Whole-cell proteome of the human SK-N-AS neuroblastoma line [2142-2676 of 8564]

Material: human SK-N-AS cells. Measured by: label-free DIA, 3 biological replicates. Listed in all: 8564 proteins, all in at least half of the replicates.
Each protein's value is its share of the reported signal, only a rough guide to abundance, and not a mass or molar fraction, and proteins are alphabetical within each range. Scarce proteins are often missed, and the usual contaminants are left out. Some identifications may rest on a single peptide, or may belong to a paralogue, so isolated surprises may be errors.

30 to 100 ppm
AAAS Aladin
AAK1 AP2-associated protein kinase 1
AASDHPPT L-aminoadipate-semialdehyde dehydrogenase-phosphopantetheinyl transferase
AATF Protein AATF
ABCB1 ATP-dependent translocase ABCB1
ABCF3 ATP-binding cassette sub-family F member 3
ABHD11 sn-1-specific diacylglycerol lipase ABHD11
ABI1 Abl interactor 1
ABI2 Abl interactor 2
ACACA Acetyl-CoA carboxylase 1
ACAD9 Complex I assembly factor ACAD9, mitochondrial
ACOX1 Peroxisomal acyl-coenzyme A oxidase 1
ACSF3 Malonate--CoA ligase ACSF3, mitochondrial
ACSS1 Acetyl-coenzyme A synthetase 2-like, mitochondrial
ACY1 Aminoacylase-1
ADD3 Gamma-adducin
AGBL1 Cytosolic carboxypeptidase 4
AKR1C1 Aldo-keto reductase family 1 member C1
AKR7A2 Aflatoxin B1 aldehyde reductase member 2
AMMECR1L AMMECR1-like protein
AMOTL2 Angiomotin-like protein 2
ANAPC4 Anaphase-promoting complex subunit 4
ANAPC7 Anaphase-promoting complex subunit 7
ANK3 Ankyrin-3
ANKHD1 Ankyrin repeat and KH domain-containing protein 1
ANKRD28 Serine/threonine-protein phosphatase 6 regulatory ankyrin repeat subunit A
ANO6 Anoctamin-6
ARF6 ADP-ribosylation factor 6
ARHGEF11 Rho guanine nucleotide exchange factor 11
ARK2N Protein ARK2N
ARL1 ADP-ribosylation factor-like protein 1
ARMC6 Armadillo repeat-containing protein 6
ASAH1 Acid ceramidase
ASTN2 Astrotactin-2
ATL2 Atlastin-2
ATP5F1E ATP synthase F(1) complex subunit epsilon, mitochondrial
ATP6V1C1 V-type proton ATPase subunit C 1
ATP6V1G1 V-type proton ATPase subunit G 1
ATXN10 Ataxin-10
BABAM1 BRISC and BRCA1-A complex member 1
BAIAP2 BAR/IMD domain-containing adapter protein 2
BCAS2 Pre-mRNA-splicing factor SPF27
BLMH Bleomycin hydrolase
BLVRB Flavin reductase (NADPH)
BPNT2 Golgi-resident adenosine 3',5'-bisphosphate 3'-phosphatase
BRD4 Bromodomain-containing protein 4
BROX BRO1 domain-containing protein BROX
C8orf82 UPF0598 protein C8orf82
CA4 Carbonate dehydratase IV
CALD1 Caldesmon
CAV2 Caveolin-2
CCAR1 Cell division cycle and apoptosis regulator protein 1
CCDC25 Coiled-coil domain-containing protein 25
CCDC43 Coiled-coil domain-containing protein 43
CCNDBP1 Cyclin-D1-binding protein 1
CCNT1 Cyclin-T1
CDC42BPA Serine/threonine-protein kinase MRCK alpha
CDC73 Parafibromin
CDK6 Cyclin-dependent kinase 6
CDK9 Cyclin-dependent kinase 9
CEPT1 Choline/ethanolaminephosphotransferase 1
CHAF1B Chromatin assembly factor 1 subunit B
CHAMP1 Chromosome alignment-maintaining phosphoprotein 1
CHMP3 Charged multivesicular body protein 3
CHMP7 Charged multivesicular body protein 7
CHORDC1 Cysteine and histidine-rich domain-containing protein 1
CHP1 Calcineurin B homologous protein 1
CHTOP Chromatin target of PRMT1 protein
CIAO2B Cytosolic iron-sulfur assembly component 2B
CISD1 CDGSH iron-sulfur domain-containing protein 1
CKB Creatine kinase B-type
CLASP1 CLIP-associating protein 1
CLASP2 CLIP-associating protein 2
CLPX ATP-dependent clpX-like chaperone, mitochondrial
CMPK2 UMP-CMP kinase 2, mitochondrial
CMYA5 Cardiomyopathy-associated protein 5
CNOT2 CCR4-NOT transcription complex subunit 2
CNOT3 CCR4-NOT transcription complex subunit 3
COASY Bifunctional coenzyme A synthase
COG4 Conserved oligomeric Golgi complex subunit 4
COMMD1 COMM domain-containing protein 1
COMMD2 COMM domain-containing protein 2
COPS5 COP9 signalosome complex subunit 5
COQ6 Ubiquinone biosynthesis monooxygenase COQ6, mitochondrial
CORO7 Coronin-7
COTL1 Coactosin-like protein
COX8A Cytochrome c oxidase subunit 8A, mitochondrial
CPS1 Carbamoyl-phosphate synthase [ammonia], mitochondrial
CPSF1 Cleavage and polyadenylation specificity factor subunit 1
CPT1A Carnitine O-palmitoyltransferase 1, liver isoform
CPT2 Carnitine O-palmitoyltransferase 2, mitochondrial
CREB1 Cyclic AMP-responsive element-binding protein 1
CRIP1 Cysteine-rich protein 1
CRNKL1 Crooked neck-like protein 1
CRYZL1 Quinone oxidoreductase-like protein 1
CSK Tyrosine-protein kinase CSK
CSRP1 Cysteine and glycine-rich protein 1
CUL4A Cullin-4A
CUSTOS Protein CUSTOS
CWC15 Spliceosome-associated protein CWC15 homolog
CYGB Cytoglobin
CYP51A1 Lanosterol 14-alpha demethylase
DAPK3 Death-associated protein kinase 3
DCTN3 Dynactin subunit 3
DCUN1D1 DCN1-like protein 1
DDI2 Protein DDI1 homolog 2
DDRGK1 DDRGK domain-containing protein 1
DHFR Dihydrofolate reductase
DHX16 Pre-mRNA-splicing factor ATP-dependent RNA helicase DHX16
DHX30 ATP-dependent RNA helicase DHX30
DHX36 ATP-dependent DNA/RNA helicase DHX36
DIABLO Diablo IAP-binding mitochondrial protein
DNAJC10 DnaJ homolog subfamily C member 10
DNAJC11 DnaJ homolog subfamily C member 11
DNAJC12 DnaJ homolog subfamily C member 12
DNAJC2 DnaJ homolog subfamily C member 2
DNAJC21 DnaJ homolog subfamily C member 21
DNAJC3 DnaJ homolog subfamily C member 3
DNPEP Aspartyl aminopeptidase
DOCK7 Dedicator of cytokinesis protein 7
DPF2 Zinc finger protein ubi-d4
DSCC1 Sister chromatid cohesion protein DCC1
DSG3 Desmoglein-3
DUSP3 Dual specificity protein phosphatase 3
DYRK1A Dual specificity tyrosine-phosphorylation-regulated kinase 1A
ECE1 Endothelin-converting enzyme 1
ECHDC1 Ethylmalonyl-CoA decarboxylase
ECI1 Enoyl-CoA delta isomerase 1, mitochondrial
EHBP1L1 EH domain-binding protein 1-like protein 1
EIF2B3 Translation initiation factor eIF2B subunit gamma
EIF2B5 Translation initiation factor eIF2B subunit epsilon
EIF4E2 Eukaryotic translation initiation factor 4E type 2
ELMOD2 ELMO domain-containing protein 2
ELOVL5 Very long chain fatty acid elongase 5
ELP1 Elongator complex protein 1
EMC7 Endoplasmic reticulum membrane protein complex subunit 7
ENDOD1 Endonuclease domain-containing 1 protein
ENG Endoglin
ENO2 Gamma-enolase
EPHX1 Epoxide hydrolase 1
EPN1 Epsin-1
EPS15 Epidermal growth factor receptor substrate 15
ERC1 ELKS/Rab6-interacting/CAST family member 1
ERGIC3 Endoplasmic reticulum-Golgi intermediate compartment protein 3
ETHE1 Persulfide dioxygenase ETHE1, mitochondrial
EXOC1 Exocyst complex component 1
EXOC2 Exocyst complex component 2
EXOSC4 Exosome complex component RRP41
EXOSC5 Exosome complex component RRP46
EXOSC9 Exosome complex component RRP45
FAM91A1 Protein FAM91A1
FAM98A Protein FAM98A
FANCI Fanconi anemia group I protein
FBLIM1 Filamin-binding LIM protein 1
FBXO39 F-box only protein 39
FBXO6 F-box only protein 6
FKBP9 Peptidyl-prolyl cis-trans isomerase FKBP9
FNBP1L Formin-binding protein 1-like
FOXK2 Forkhead box protein K2
FUNDC2 FUN14 domain-containing protein 2
GABARAPL2 Gamma-aminobutyric acid receptor-associated protein-like 2
GATAD2B Transcriptional repressor p66-beta
GATD3 Glutamine amidotransferase-like class 1 domain-containing protein 3, mitochondrial
GHITM Growth hormone-inducible transmembrane protein
GMPR2 GMP reductase 2
GNAI2 Guanine nucleotide-binding protein G(i) subunit alpha-2
GNG4 Guanine nucleotide-binding protein G(I)/G(S)/G(O) subunit gamma-4
GNPAT Dihydroxyacetone phosphate acyltransferase
GNPNAT1 Glucosamine 6-phosphate N-acetyltransferase
GOLGA3 Golgin subfamily A member 3
GOLGA5 Golgin subfamily A member 5
GON7 EKC/KEOPS complex subunit GON7
GPALPP1 GPALPP motifs-containing protein 1
GPATCH4 G patch domain-containing protein 4
GPC1 Glypican-1
GPKOW G-patch domain and KOW motifs-containing protein
GPX4 Phospholipid hydroperoxide glutathione peroxidase GPX4
GSDME Gasdermin-E
GSTM2 Glutathione S-transferase Mu 2
GSTZ1 Maleylacetoacetate isomerase
GTF2E2 Transcription initiation factor IIE subunit beta
GTF3C2 General transcription factor 3C polypeptide 2
GTSF1 Gametocyte-specific factor 1
H2AX Histone H2AX
H2BC26 Histone H2B type 3-B
HAGH Hydroxyacylglutathione hydrolase, mitochondrial
HAUS8 HAUS augmin-like complex subunit 8
HDHD5 Haloacid dehalogenase-like hydrolase domain-containing 5
HERC4 Probable E3 ubiquitin-protein ligase HERC4
HEXA Beta-hexosaminidase subunit alpha
HEXIM1 Protein HEXIM1
HIBCH 3-hydroxyisobutyryl-CoA hydrolase, mitochondrial
HMOX2 Heme oxygenase 2
HNRNPLL Heterogeneous nuclear ribonucleoprotein L-like
HS2ST1 Heparan sulfate 2-O-sulfotransferase 1
HTATIP2 Protein HTATIP2
HTATSF1 17S U2 SnRNP complex component HTATSF1
IDH3B Isocitrate dehydrogenase [NAD] subunit beta, mitochondrial
IFI35 Interferon-induced 35 kDa protein
IFT25 Intraflagellar transport protein 25 homolog
IGBP1 Immunoglobulin-binding protein 1
IGF2R Cation-independent mannose-6-phosphate receptor
ILKAP Integrin-linked kinase-associated serine/threonine phosphatase 2C
IMP4 U3 small nucleolar ribonucleoprotein protein IMP4
INTS2 Integrator complex subunit 2
IQGAP2 Ras GTPase-activating-like protein IQGAP2
ITGA11 Integrin alpha-11
ITGAV Integrin alpha-V
ITPRID2 Protein ITPRID2
ITSN1 Intersectin-1
IVD Isovaleryl-CoA dehydrogenase, mitochondrial
IWS1 Protein IWS1 homolog
KDM1A Lysine-specific histone demethylase 1A
KGD4 Alpha-ketoglutarate dehydrogenase component 4
KIAA1671 Uncharacterized protein KIAA1671
KIF13B Kinesin-like protein KIF13B
KIF21A Kinesin-like protein KIF21A
KIFBP KIF-binding protein
KPNA1 Importin subunit alpha-5
KRI1 Protein KRI1 homolog
KRT8 Keratin, type II cytoskeletal 8
L3HYPDH Trans-3-hydroxy-L-proline dehydratase
LARP4 La-related protein 4
LARP4B La-related protein 4B
LARP7 La-related protein 7
LARS2 Leucine--tRNA ligase, mitochondrial
LEO1 RNA polymerase-associated protein LEO1
LIG1 DNA ligase 1
LIG3 DNA ligase 3
LIMK2 LIM domain kinase 2
LPXN Leupaxin
LSG1 Large subunit GTPase 1 homolog
LTN1 E3 ubiquitin-protein ligase listerin
LUZP1 Leucine zipper protein 1
MACROH2A2 Core histone macro-H2A.2
MAP1LC3B2/MAP1LC3B Microtubule-associated protein 1 light chain 3 beta 2
MAP1S Microtubule-associated protein 1S
MAP2 Microtubule-associated protein 2
MAPK3 Mitogen-activated protein kinase 3
MBNL1 Muscleblind-like protein 1
MCCC1 Methylcrotonoyl-CoA carboxylase subunit alpha, mitochondrial
MCCC2 Methylcrotonoyl-CoA carboxylase beta chain, mitochondrial
MCFD2 Multiple coagulation factor deficiency protein 2
MED30 Mediator of RNA polymerase II transcription subunit 30
MEMO1 Protein MEMO1
MEPCE 7SK snRNA methylphosphate capping enzyme
METTL9 Protein-L-histidine N-pros-methyltransferase
MFAP1 Microfibrillar-associated protein 1
MFN1 Mitofusin-1
MGP Matrix Gla protein
MIEN1 Migration and invasion enhancer 1
MINPP1 Multiple inositol polyphosphate phosphatase 1
MIX23 Protein MIX23
MKI67 Proliferation marker protein Ki-67
MMS19 MMS19 nucleotide excision repair protein homolog
MOCS3 Adenylyltransferase and sulfurtransferase MOCS3
MRPL10 Large ribosomal subunit protein uL10m
MRPL11 Large ribosomal subunit protein uL11m
MRPL14 Large ribosomal subunit protein uL14m
MRPL23 Large ribosomal subunit protein uL23m
MRPL38 Large ribosomal subunit protein mL38
MRPL39 Large ribosomal subunit protein mL39
MRPL4 Large ribosomal subunit protein uL4m
MRPL40 Large ribosomal subunit protein mL40
MRPL41 Large ribosomal subunit protein mL41
MRPL44 Large ribosomal subunit protein mL44
MRPS11 Small ribosomal subunit protein uS11m
MRPS25 Small ribosomal subunit protein mS25
MRPS26 Small ribosomal subunit protein mS26
MRPS28 Small ribosomal subunit protein bS1m
MRPS31 Small ribosomal subunit protein mS31
MRPS5 Small ribosomal subunit protein uS5m
MRPS6 Small ribosomal subunit protein bS6m
MRPS9 Small ribosomal subunit protein uS9m
MRRF Ribosome-recycling factor, mitochondrial
MTA1 Metastasis-associated protein MTA1
MTHFD1L Monofunctional C1-tetrahydrofolate synthase, mitochondrial
MTMR6 Phosphatidylinositol-3,5-bisphosphate 3-phosphatase MTMR6
MTX1 Metaxin-1
MYEF2 Myelin expression factor 2
MYO1C Unconventional myosin-Ic
NAA20 N-alpha-acetyltransferase 20
NCOA7 Nuclear receptor coactivator 7
NCS1 Neuronal calcium sensor 1
NDRG2 Protein NDRG2
NDRG3 Protein NDRG3
NDUFA5 NADH dehydrogenase [ubiquinone] 1 alpha subcomplex subunit 5
NDUFB5 NADH dehydrogenase [ubiquinone] 1 beta subcomplex subunit 5, mitochondrial
NDUFB9 NADH dehydrogenase [ubiquinone] 1 beta subcomplex subunit 9
NDUFC2 NADH dehydrogenase [ubiquinone] 1 subunit C2
NDUFS4 NADH dehydrogenase [ubiquinone] iron-sulfur protein 4, mitochondrial
NDUFS7 NADH dehydrogenase [ubiquinone] iron-sulfur protein 7, mitochondrial
NEK9 Serine/threonine-protein kinase Nek9
NELFB Negative elongation factor B
NEPRO Nucleolus and neural progenitor protein
NFATC2IP NFATC2-interacting protein
NFKB1 Nuclear factor NF-kappa-B p105 subunit
NME7 Nucleoside diphosphate kinase homolog 7
NOL10 Nucleolar protein 10
NOL11 Nucleolar protein 11
NPTN Neuroplastin
NR2C2AP Nuclear receptor 2C2-associated protein
NUBP1 Cytosolic Fe-S cluster assembly factor NUBP1
NUDT16 U8 snoRNA-decapping enzyme
NUDT4 Diphosphoinositol polyphosphate phosphohydrolase 2
NUDT9 ADP-ribose pyrophosphatase, mitochondrial
NUMB Protein numb homolog
NUP107 Nuclear pore complex protein Nup107
NUP214 Nuclear pore complex protein Nup214
NUP85 Nuclear pore complex protein Nup85
OGT UDP-N-acetylglucosamine--peptide N-acetylglucosaminyltransferase 110 kDa subunit
OSBPL3 Oxysterol-binding protein-related protein 3
OSTF1 Osteoclast-stimulating factor 1
OXCT1 Succinyl-CoA:3-ketoacid coenzyme A transferase 1, mitochondrial
PAK1 Serine/threonine-protein kinase PAK 1
PAM Peptidyl-glycine alpha-amidating monooxygenase
PBK Lymphokine-activated killer T-cell-originated protein kinase
PCLAF PCNA-associated factor
PCYT2 Ethanolamine-phosphate cytidylyltransferase
PDS5A Sister chromatid cohesion protein PDS5 homolog A
PDS5B Sister chromatid cohesion protein PDS5 homolog B
PELO Protein pelota homolog
PGM1 Phosphoglucomutase-1
PHAX Phosphorylated adapter RNA export protein
PITPNA Phosphatidylinositol transfer protein alpha isoform
PLCB3 1-phosphatidylinositol 4,5-bisphosphate phosphodiesterase beta-3
POGLUT1 Protein O-glucosyltransferase 1
POGZ Pogo transposable element with ZNF domain
POLE3 DNA polymerase epsilon subunit 3
POLR2G DNA-directed RNA polymerase II subunit RPB7
POLR2M DNA-directed RNA polymerase II subunit GRINL1A, isoforms 4/5
POLRMT DNA-directed RNA polymerase, mitochondrial
PON2 Serum paraoxonase/arylesterase 2
POP1 Ribonucleases P/MRP protein subunit POP1
PPCS Phosphopantothenate--cysteine ligase
PPIG Peptidyl-prolyl cis-trans isomerase G
PPP2R5D Serine/threonine-protein phosphatase 2A 56 kDa regulatory subunit delta isoform
PRKAB1 5'-AMP-activated protein kinase subunit beta-1
PRKCA Protein kinase C alpha type
PRKD1 Serine/threonine-protein kinase D1
PRKRA Interferon-inducible double-stranded RNA-dependent protein kinase activator A
PRNP Major prion protein
PRPF39 Pre-mRNA-processing factor 39
PRPSAP2 Phosphoribosyl pyrophosphate synthase-associated protein 2
PRTFDC1 Phosphoribosyltransferase domain-containing protein 1
PSMG1 Proteasome assembly chaperone 1
PSPH Phosphoserine phosphatase
PTBP3 Polypyrimidine tract-binding protein 3
PTGR3 Prostaglandin reductase 3
PTK7 Inactive tyrosine-protein kinase 7
PTPN1 Tyrosine-protein phosphatase non-receptor type 1
PTPN12 Tyrosine-protein phosphatase non-receptor type 12
PTRH2 Peptidyl-tRNA hydrolase 2, mitochondrial
PUDP Pseudouridine-5'-phosphatase
PURA Transcriptional activator protein Pur-alpha
PXYLP1 2-phosphoxylose phosphatase 1
PYCR3 Pyrroline-5-carboxylate reductase 3
PYGL Glycogen phosphorylase, liver form
PYM1 Partner of Y14 and mago
QSOX2 Sulfhydryl oxidase 2
QTRT1 Queuine tRNA-ribosyltransferase catalytic subunit 1
RAB8A Ras-related protein Rab-8A
RABIF Guanine nucleotide exchange factor MSS4
RAD50 DNA repair protein RAD50
RBFOX2 RNA binding protein fox-1 homolog 2
RBM19 Probable RNA-binding protein 19
RELA Transcription factor p65
REXO2 Oligoribonuclease, mitochondrial
RFC5 Replication factor C subunit 5
RIF1 Telomere-associated protein RIF1
RIOX2 Ribosomal oxygenase 2
RNASEH2C Ribonuclease H2 subunit C
RNF20 E3 ubiquitin-protein ligase BRE1A
RNF213 E3 ubiquitin-protein ligase RNF213
RNF25 E3 ubiquitin-protein ligase RNF25
ROBO1 Roundabout homolog 1
RPE Ribulose-phosphate 3-epimerase
RPL26L1 Ribosomal protein uL24-like
RPP38 Ribonuclease P protein subunit p38
RPRD1A Regulation of nuclear pre-mRNA domain-containing protein 1A
RUSC2 AP-4 complex accessory subunit RUSC2
RWDD4 RWD domain-containing protein 4
SAAL1 Protein SAAL1
SAMD1 Sterile alpha motif domain-containing protein 1
SBNO1 Protein strawberry notch homolog 1
SCAMP4 Secretory carrier-associated membrane protein 4
SCRN3 Secernin-3
SDAD1 Protein SDA1 homolog
SDF2L1 Stromal cell-derived factor 2-like protein 1
SDF4 45 kDa calcium-binding protein
SEC62 Translocation protein SEC62
SEH1L Nucleoporin SEH1
SEPTIN3 Neuronal-specific septin-3
SEPTIN6 Septin-6
SERF2 Small EDRK-rich factor 2
SERPINB8 Serpin B8
SETD3 Actin-histidine N-methyltransferase
SEZ6L2 Seizure 6-like protein 2
SF3A2 Splicing factor 3A subunit 2
SF3B5 Splicing factor 3B subunit 5
SFXN3 Sideroflexin-3
SH3PXD2B SH3 and PX domain-containing protein 2B
SLAIN2 SLAIN motif-containing protein 2
SLC25A11 Mitochondrial 2-oxoglutarate/malate carrier protein
SLC25A44 Solute carrier family 25 member 44
SLC35A4 SLC35A4 upstream open reading frame protein
SLC39A14 Metal cation symporter ZIP14
SLC7A1 High affinity cationic amino acid transporter 1
SMAP2 Stromal membrane-associated protein 2
SMARCA4 SWI/SNF-related matrix-associated actin-dependent regulator of chromatin subfamily A member 4
SMIM15 Small integral membrane protein 15
SMIM20 Small integral membrane protein 20
SMPD4 Sphingomyelin phosphodiesterase 4
SMYD5 Protein-lysine N-trimethyltransferase SMYD5
SNAP29 Synaptosomal-associated protein 29
SNRNP27 U4/U6.U5 small nuclear ribonucleoprotein 27 kDa protein
SNX17 Sorting nexin-17
SNX27 Sorting nexin-27
SNX5 Sorting nexin-5
SOCS6 Suppressor of cytokine signaling 6
SPDL1 Protein Spindly
SPECC1 Cytospin-B
SPIN1 Spindlin-1
SPRY4 Protein sprouty homolog 4
SPTLC1 Serine palmitoyltransferase 1
SREK1 Splicing regulatory glutamine/lysine-rich protein 1
SRPK2 SRSF protein kinase 2
SRPRA Signal recognition particle receptor subunit alpha
STAMBP STAM-binding protein
STIM1 Stromal interaction molecule 1
STK11IP Serine/threonine-protein kinase 11-interacting protein
STK39 STE20/SPS1-related proline-alanine-rich protein kinase
STX4 Syntaxin-4
SUMF2 Inactive C-alpha-formylglycine-generating enzyme 2
SUPV3L1 ATP-dependent RNA helicase SUPV3L1, mitochondrial
SYNPO2 Synaptopodin-2
SYT1 Synaptotagmin-1
TARS2 Threonine--tRNA ligase, mitochondrial
TATDN1 Deoxyribonuclease TATDN1
TBC1D13 TBC1 domain family member 13
TBCC Tubulin-specific chaperone C
TBL1XR1 F-box-like/WD repeat-containing protein TBL1XR1
TBL3 Transducin beta-like protein 3
TCAF1 TRPM8 channel-associated factor 1
TERF2IP Telomeric repeat-binding factor 2-interacting protein 1
TEX10 Testis-expressed protein 10
TFAM Transcription factor A, mitochondrial
THOC6 THO complex subunit 6
THY1 Thy-1 membrane glycoprotein
TICAM2/TMED7 TIR domain-containing adapter molecule 2
TIMM10 Mitochondrial import inner membrane translocase subunit Tim10
TIMMDC1 Complex I assembly factor TIMMDC1, mitochondrial
TK1 Thymidine kinase, cytosolic
TKFC Triokinase/FMN cyclase
TLE4 Transducin-like enhancer protein 4
TM9SF4 Transmembrane 9 superfamily member 4
TMA16 Translation machinery-associated protein 16
TMEM132A Transmembrane protein 132A
TMEM135 Transmembrane protein 135
TMEM165 Putative divalent cation/proton antiporter TMEM165
TMEM214 Transmembrane protein 214
TMEM230 Transmembrane protein 230
TMEM30A Cell cycle control protein 50A
TMEM9 Proton-transporting V-type ATPase complex assembly regulator TMEM9
TMUB1 Transmembrane and ubiquitin-like domain-containing protein 1
TOP2A DNA topoisomerase 2-alpha
TOR1B Torsin-1B
TP53RK EKC/KEOPS complex subunit TP53RK
TRIM65 E3 ubiquitin-protein ligase TRIM65
TRMT10C tRNA methyltransferase 10 homolog C
TRMT1L tRNA (guanine(27)-N(2))-dimethyltransferase
TRMT2A tRNA (uracil-5-)-methyltransferase homolog A
TRMT61A tRNA (adenine(58)-N(1))-methyltransferase catalytic subunit TRMT61A
TSPO Translocator protein
TSSC4 U5 small nuclear ribonucleoprotein TSSC4
TTC4 Tetratricopeptide repeat protein 4
UBE2L6 Ubiquitin/ISG15-conjugating enzyme E2 L6
UBE3C Ubiquitin-protein ligase E3C
UBE4A Ubiquitin conjugation factor E4 A
UBL4A Ubiquitin-like protein 4A
UBQLN2 Ubiquilin-2
UBXN4 UBX domain-containing protein 4
UCHL1 Ubiquitin carboxyl-terminal hydrolase isozyme L1
UCHL3 Ubiquitin carboxyl-terminal hydrolase isozyme L3
UFL1 E3 UFM1-protein ligase 1
UNC45A Protein unc-45 homolog A
UPF2 Regulator of nonsense transcripts 2
UQCRB Cytochrome b-c1 complex subunit 7
URB1 Nucleolar pre-ribosomal-associated protein 1
URI1 Unconventional prefoldin RPB5 interactor 1
USP10 Ubiquitin carboxyl-terminal hydrolase 10
USP15 Ubiquitin carboxyl-terminal hydrolase 15
USP39 Ubiquitin carboxyl-terminal hydrolase 39
UTP11 Probable U3 small nucleolar RNA-associated protein 11
UTP14A U3 small nucleolar RNA-associated protein 14 homolog A
UTP15 U3 small nucleolar RNA-associated protein 15 homolog
UTP20 Small subunit processome component 20 homolog
UTP3 Something about silencing protein 10
UTP4 U3 small nucleolar RNA-associated protein 4 homolog
VAMP3 Vesicle-associated membrane protein 3
VCPKMT Protein N-lysine methyltransferase METTL21D
VPS13C Intermembrane lipid transfer protein VPS13C
VPS16 Vacuolar protein sorting-associated protein 16 homolog
VPS28 Vacuolar protein sorting-associated protein 28 homolog
VPS45 Vacuolar protein sorting-associated protein 45
VPS4A Vacuolar protein sorting-associated protein 4A
VRK1 Serine/threonine-protein kinase VRK1
WASH3P/WASH2P Putative WAS protein family homolog 3
WASHC2A WASH complex subunit 2A
WASHC3 WASH complex subunit 3
WDHD1 WD repeat and HMG-box DNA-binding protein 1
WDR26 WD repeat-containing protein 26
WDR3 WD repeat-containing protein 3
WDR36 WD repeat-containing protein 36
WDR46 WD repeat-containing protein 46
WDR74 WD repeat-containing protein 74
WDR75 WD repeat-containing protein 75
WIPI2 WD repeat domain phosphoinositide-interacting protein 2
WTAP Pre-mRNA-splicing regulator WTAP
XAB2 Pre-mRNA-splicing factor SYF1
XPO5 Exportin-5
XPOT Exportin-T
YIPF4 Protein YIPF4
YRDC Threonylcarbamoyl-AMP synthase
YTHDC2 3'-5' RNA helicase YTHDC2
ZC3H11A Zinc finger CCCH domain-containing protein 11A
ZC3H14 Zinc finger CCCH domain-containing protein 14
ZC3H4 Zinc finger CCCH domain-containing protein 4
ZC3HC1 Zinc finger C3HC-type protein 1
ZCCHC8 Zinc finger CCHC domain-containing protein 8
ZFPL1 Zinc finger protein-like 1
ZNF622 Cytoplasmic 60S subunit biogenesis factor ZNF622
ZNHIT2 Zinc finger HIT domain-containing protein 2
ZNRD2 Protein ZNRD2
ZW10 Centromere/kinetochore protein zw10 homolog